DG 32:2

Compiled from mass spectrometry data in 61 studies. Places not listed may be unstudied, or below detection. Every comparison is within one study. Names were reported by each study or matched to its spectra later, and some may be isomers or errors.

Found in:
blood plasma (Homo sapiens); 12 studies
liver (Mus musculus); 9 studies
blood serum (Homo sapiens); 4 studies
feces (Homo sapiens); 4 studies
head (Drosophila melanogaster); 3 studies
sciatic nerve (Mus musculus); 3 studies
blood plasma (Mus musculus); 3 studies
Huh-7 Lok cells (Homo sapiens); 2 studies
subcutaneous adipose tissue (Homo sapiens); 2 studies
kidney (Mus musculus); 2 studies
skeletal muscle (Mus musculus); 2 studies
feces (microbial community with Homo sapiens); 2 studies
eggs (Aedes albopictus); 1 study
Huh7 cells (Homo sapiens); 1 study
GSC 8-11 cells (Homo sapiens); 1 study
pancreatic cyst fluid (Homo sapiens); 1 study
skeletal muscle (Homo sapiens); 1 study
muscle (Homo sapiens); 1 study
liver (Homo sapiens); 1 study
visceral adipose tissue (Homo sapiens); 1 study
prostate (Homo sapiens); 1 study
hepatocytes (Homo sapiens); 1 study
thyroid (Homo sapiens); 1 study
Hep3B cells (Homo sapiens); 1 study
retina (Mus musculus); 1 study
dorsal root ganglion (Mus musculus); 1 study
macrophages (Mus musculus); 1 study
epididymal adipose tissue (Mus musculus); 1 study
cecum (Mus musculus); 1 study
cecum (Mus musculus with Bacteroides thetaiotaomicron); 1 study
lung airways (Mus musculus); 1 study
ear skin (Mus musculus); 1 study
blood serum (Mus musculus); 1 study
heart (Mus musculus); 1 study
feces (Mus musculus); 1 study
CD4+ T cells (Mus musculus); 1 study
blood plasma (Rattus norvegicus); 1 study
supraspinatus muscle (Rattus norvegicus); 1 study
distal colon (Rattus norvegicus); 1 study
colon (Rattus norvegicus); 1 study
intestinal neoplasm (Rattus norvegicus); 1 study

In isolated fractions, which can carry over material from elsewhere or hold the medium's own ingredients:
corpus luteum, lipid droplets (Bos taurus); 1 study
cultured cells, culture medium (Veillonella parvula); 1 study

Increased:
blood plasma of Ldlr-/- mice fed a high-fat diet enriched in trans unsaturated fatty acids | myriocin vs no myriocin, both on trans-unsaturated high-fat diet | 2.3× (n=10)
serum of adult mice | TgLC vs TgL mice after tamoxifen, both fasted | 1.9× (n=4)
dorsal root ganglia of male C57BL/6 mice | diet reversal to 10% fat vs continued high-fat diet, both with streptozotocin, at 24 weeks | 2.4× (n=10)
liver of Ldlr-/- mice | trans-fatty-acid vs cis-fatty-acid high-fat diet | 2× (n=10)

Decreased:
plasma of obese postmenopausal breast cancer survivors on the Ornish diet weight-loss program | 6 months vs baseline on the Ornish diet | 2.1× (n=10)
plasma of obese postmenopausal breast cancer survivors on the South Beach diet weight-loss program | 1 month vs baseline on the South Beach diet | 2.5× (n=10)
serum of adult mice | fasted vs fed in TgL mice after tamoxifen | 4.2× (n=4)
Bacteroides thetaiotaomicron VPI-5482 cultures grown in minimal medium with lactose | spt deletion vs wild type | 3.7× (n=3)
dorsal root ganglia of male C57BL/6 mice | high-fat diet vs control diet, at 24 weeks | 1.8× (n=10)
ear skin of mice at 10 weeks of age | Spade vs wild type at 10 weeks | 1.6× (n=3)
liver of male C57BL/6J mice | aged (112 weeks) vs young (8 weeks) | 4.2× (n=5)
liver of Ldlr-/- mice | myriocin vs no myriocin, both on trans-fatty-acid high-fat diet | 2.2× (n=10)
sciatic nerve of mice | db/db diabetic vs db/m control | 3.2× (n=5)